# Staphylococcus aureus SAOUHSC_00467, Pur operon repressor [Q2G0S7]

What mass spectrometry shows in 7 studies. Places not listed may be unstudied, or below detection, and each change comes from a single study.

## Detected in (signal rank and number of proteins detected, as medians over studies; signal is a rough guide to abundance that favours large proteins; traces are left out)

- cultured cells — no. 410 of 1500 (6 studies, 300 to 630)

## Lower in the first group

- Staphylococcus aureus USA300 JE2 strains grown in Mueller-Hinton broth | monensin-resistant mutant 1 vs susceptible parent strain | 3.7× (n=2)
- Staphylococcus aureus USA300 JE2 strains grown in Mueller-Hinton broth | monensin-resistant mutant 2 vs susceptible parent strain | 1.3× (n=2)
- Staphylococcus aureus USA300 JE2 strains grown in Mueller-Hinton broth | monensin-resistant mutant 3 vs susceptible parent strain | 1.6× (n=2)
- Staphylococcus aureus USA300 JE2 strains grown in Mueller-Hinton broth | monensin-resistant mutant 4 vs susceptible parent strain | 1.3× (n=2)